== Rab GDP dissociation inhibitor (GDI2), Macaca fascicularis [A0A2K5UTB9] ==

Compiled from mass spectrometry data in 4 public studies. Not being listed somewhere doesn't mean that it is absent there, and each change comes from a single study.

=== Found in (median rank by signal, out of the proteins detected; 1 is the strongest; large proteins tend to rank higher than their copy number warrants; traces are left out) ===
  spinal cord  rank 87 of 5200 (1 study)
  cerebral cortex  rank 94 of 5300 (1 study)
  liver  rank 300 of 4300 (1 study)
  sperm  rank 430 of 1500 (1 study)

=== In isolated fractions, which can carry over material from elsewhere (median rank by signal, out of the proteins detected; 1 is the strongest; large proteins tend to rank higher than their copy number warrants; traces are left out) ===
  cerebral cortex, synaptosomes  rank 450 of 7900 (1 study)